Title: LOC100777821, RRM domain-containing protein in Glycine max

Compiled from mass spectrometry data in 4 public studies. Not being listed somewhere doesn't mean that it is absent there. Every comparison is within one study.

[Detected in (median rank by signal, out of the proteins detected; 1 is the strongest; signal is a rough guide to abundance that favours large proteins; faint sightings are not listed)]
- leaf; #800 of 4500 (2 studies, 540 to 1100)
- radicle; #990 of 3100 (1 study)
- root; #2500 of 5500 (1 study)